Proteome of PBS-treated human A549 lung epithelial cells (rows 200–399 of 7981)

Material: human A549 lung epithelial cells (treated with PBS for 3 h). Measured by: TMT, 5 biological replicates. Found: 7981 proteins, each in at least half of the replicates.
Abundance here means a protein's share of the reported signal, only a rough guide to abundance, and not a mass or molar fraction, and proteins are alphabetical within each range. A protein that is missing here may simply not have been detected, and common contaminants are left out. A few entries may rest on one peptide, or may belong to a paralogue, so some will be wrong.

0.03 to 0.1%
A0AVB2; A8K2V3; A8K6N2; A8K766; A8K945; Aconitate hydratase, mitochondrial (ACO2); Alpha-actinin-1 (ACTN1); Double-stranded RNA-specific adenosine deaminase (ADAR); Anterior gradient protein 2 homolog (AGR2); Aldo-keto reductase family 1 member C3 (AKR1C3); Aldehyde dehydrogenase, dimeric NADP-preferring (ALDH3A1); Annexin A5 (ANXA5); AP-2 complex subunit beta (AP2B1); Asparagine synthetase [glutamine-hydrolyzing] (ASNS); Aspartyl/asparaginyl beta-hydroxylase (ASPH); Sodium/potassium-transporting ATPase subunit alpha-1 (ATP1A1); Sarcoplasmic/endoplasmic reticulum calcium ATPase 2 (ATP2A2); ATP synthase peripheral stalk subunit d, mitochondrial (ATP5PD); Ataxin-2-like protein (ATXN2L); B2R5B2; B2R6A8; B3KM84; B3KVJ3; B4DIK2; B4DIN9; B4DKQ2.
B4DY47; B4DZX8; BAG family molecular chaperone regulator 3 (BAG3); BAR/IMD domain-containing adapter protein 2-like 1 (BAIAP2L1); Bcl-2-associated transcription factor 1 (BCLAF1); Biorientation of chromosomes in cell division protein 1-like 1 (BOD1L1); Multifunctional protein CAD (CAD); Calumenin (CALU); Cullin-associated NEDD8-dissociated protein 1 (CAND1); Cysteine--tRNA ligase, cytoplasmic (CARS1); Calpastatin (CAST); Catalase (CAT); Cell cycle and apoptosis regulator protein 2 (CCAR2); T-complex protein 1 subunit gamma (CCT3); CD2-associated protein (CD2AP); Hsp90 co-chaperone Cdc37 (CDC37); Centrosomal protein of 170 kDa (CEP170); Coatomer subunit alpha (COPA); Coatomer subunit beta' (COPB2); Coronin-1C (CORO1C); Exportin-2 (CSE1L); Catenin alpha-1 (CTNNA1); Cathepsin D (CTSD); Src substrate cortactin (CTTN); D3DPP3; Drebrin (DBN1).
ATP-dependent RNA helicase DDX1 (DDX1); ATP-dependent RNA helicase DDX19A (DDX19A); Probable ATP-dependent RNA helicase DDX46 (DDX46); ATP-dependent RNA helicase A (DHX9); DNA (cytosine-5)-methyltransferase 1 (DNMT1); Dihydropyrimidinase-related protein 2 (DPYSL2); Elongation factor 1-gamma (EEF1G); 116 kDa U5 small nuclear ribonucleoprotein component (EFTUD2); Eukaryotic translation initiation factor 2 subunit 2 (EIF2S2); Eukaryotic translation initiation factor 3 subunit I (EIF3I); Eukaryotic translation initiation factor 5 (EIF5); Eukaryotic translation initiation factor 5A-1 (EIF5A); ELKS/Rab6-interacting/CAST family member 1 (ERC1); ESF1 homolog (ESF1); Protein FAM50A (FAM50A); Fumarate hydratase, mitochondrial (FH); Fascin (FSCN1); Ras GTPase-activating protein-binding protein 1 (G3BP1); Glycine--tRNA ligase (GARS1); Guanine nucleotide-binding protein-like 3 (GNL3); Eukaryotic peptide chain release factor GTP-binding subunit ERF3A (GSPT1); Glutathione reductase, mitochondrial (GSR); Glutathione S-transferase omega-1 (GSTO1); Glutathione S-transferase P (GSTP1); General transcription factor II-I (GTF2I); Histone H1.2 (H1-2).
Histone H3.3 (H3-3A); Histone H4 (H4C1); Trifunctional enzyme subunit beta, mitochondrial (HADHB); Histidine--tRNA ligase, cytoplasmic (HARS1); Host cell factor 1 (HCFC1); Hepatoma-derived growth factor (HDGF); Hyaluronan mediated motility receptor (HMMR); Heterogeneous nuclear ribonucleoprotein R (HNRNPR); hsa:1892; hsa:221092; hsa:4478; hsa:6175; hsa:7266; Heat shock 70 kDa protein 4L (HSPA4L); Heat shock protein beta-1 (HSPB1); 10 kDa heat shock protein, mitochondrial (HSPE1); 17S U2 SnRNP complex component HTATSF1 (HTATSF1); E3 ubiquitin-protein ligase HUWE1 (HUWE1); Isoleucine--tRNA ligase, cytoplasmic (IARS1); Insulin-like growth factor 2 mRNA-binding protein 1 (IGF2BP1); Protein Red (IK); Importin-5 (IPO5); Kinesin light chain 1 (KLC1); Importin subunit beta-1 (KPNB1); Laminin subunit beta-1 (LAMB1); Cytosol aminopeptidase (LAP3).
La-related protein 1 (LARP1); Leucine--tRNA ligase, cytoplasmic (LARS1); Galectin-1 (LGALS1); Lamin-B2 (LMNB2); Lon protease homolog, mitochondrial (LONP1); Leucine-rich repeat flightless-interacting protein 1 (LRRFIP1); Matrin-3 (MATR3); DNA replication licensing factor MCM4 (MCM4); Transport and Golgi organization protein 1 homolog (MIA3); DNA mismatch repair protein Msh2 (MSH2); Microtubule-associated tumor suppressor 1 (MTUS1); Myosin-10 (MYH10); Nucleosome assembly protein 1-like 1 (NAP1L1); Nuclear receptor corepressor 2 (NCOR2); Nucleoside diphosphate kinase B (NME2); 28S rRNA (cytosine(4447)-C(5))-methyltransferase (NOP2); Puromycin-sensitive aminopeptidase (NPEPPS); NAD(P)H dehydrogenase [quinone] 1 (NQO1); RNA cytosine C(5)-methyltransferase NSUN2 (NSUN2); Nucleobindin-1 (NUCB1); Nuclear migration protein nudC (NUDC); Nuclear pore complex protein Nup98-Nup96 (NUP98); Protein kinase C and casein kinase substrate in neurons protein 2 (PACSIN2); Parkinson disease protein 7 (PARK7); Poly(rC)-binding protein 1 (PCBP1); Protein RRP5 homolog (PDCD11).
Programmed cell death 6-interacting protein (PDCD6IP); Phosphoribosylformylglycinamidine synthase (PFAS); ATP-dependent 6-phosphofructokinase, platelet type (PFKP); Phosphoglycerate mutase 1 (PGAM1); D-3-phosphoglycerate dehydrogenase (PHGDH); Perilipin-3 (PLIN3); Protein phosphatase 1 regulatory subunit 12A (PPP1R12A); Serine/threonine-protein phosphatase 2A 65 kDa regulatory subunit A alpha isoform (PPP2R1A); Peroxiredoxin-5, mitochondrial (PRDX5); Peroxiredoxin-6 (PRDX6); Glucosidase 2 subunit beta (PRKCSH); Protein PRRC2A (PRRC2A); PC4 and SFRS1-interacting protein (PSIP1); 26S proteasome regulatory subunit 7 (PSMC2); 26S proteasome regulatory subunit 8 (PSMC5); 26S proteasome regulatory subunit 10B (PSMC6); 26S proteasome non-ATPase regulatory subunit 1 (PSMD1); 26S proteasome non-ATPase regulatory subunit 2 (PSMD2); Poly(U)-binding-splicing factor PUF60 (PUF60); Glycogen phosphorylase, brain form (PYGB); Small ribosomal subunit protein RACK1 (RACK1); DNA repair protein RAD50 (RAD50); Arginine--tRNA ligase, cytoplasmic (RARS1); RNA-binding motif protein, X chromosome (RBMX); RNA polymerase II-associated protein 3 (RPAP3); Large ribosomal subunit protein eL8 (RPL7A).
Small ribosomal subunit protein uS17 (RPS11); Small ribosomal subunit protein eS19 (RPS19); Small ribosomal subunit protein uS5 (RPS2); Ubiquitin-ribosomal protein eS31 fusion protein (RPS27A); Small ribosomal subunit protein uS4 (RPS9); Small ribosomal subunit protein uS2 (RPSA); Remodeling and spacing factor 1 (RSF1); RuvB-like 1 (RUVBL1); RuvB-like 2 (RUVBL2); Protein S100-A6 (S100A6); SUMO-activating enzyme subunit 1 (SAE1); Sterol carrier protein 2 (SCP2); Splicing factor 3B subunit 1 (SF3B1); Splicing factor 3B subunit 3 (SF3B3); Shootin-1 (SHTN1); Amino acid transporter heavy chain SLC3A2 (SLC3A2); STE20-like serine/threonine-protein kinase (SLK); SWI/SNF complex subunit SMARCC2 (SMARCC2); Structural maintenance of chromosomes protein 2 (SMC2); Structural maintenance of chromosomes protein 3 (SMC3); Staphylococcal nuclease domain-containing protein 1 (SND1); Protein SON (SON); Serrate RNA effector molecule homolog (SRRT); Serine/arginine-rich splicing factor 1 (SRSF1); FACT complex subunit SSRP1 (SSRP1); Serine-threonine kinase receptor-associated protein (STRAP).
FACT complex subunit SPT16 (SUPT16H); Transcription elongation factor SPT5 (SUPT5H); Threonine--tRNA ligase 1, cytoplasmic (TARS1); T-complex protein 1 subunit alpha (TCP1); Mitochondrial import receptor subunit TOM70 (TOMM70); Tropomyosin alpha-1 chain (TPM1); Heat shock protein 75 kDa, mitochondrial (TRAP1); Alpha-taxilin (TXLNA); SUMO-activating enzyme subunit 2 (UBA2); Ubiquitin-associated protein 2-like (UBAP2L); E3 ubiquitin-protein ligase UBR4 (UBR4); Nucleolar transcription factor 1 (UBTF); Ubiquitin carboxyl-terminal hydrolase isozyme L1 (UCHL1); Cytochrome b-c1 complex subunit 2, mitochondrial (UQCRC2); Ubiquitin carboxyl-terminal hydrolase 5 (USP5); U3 small nucleolar RNA-associated protein 14 homolog A (UTP14A); WD repeat-containing protein 1 (WDR1); Zinc finger protein 638 (ZNF638).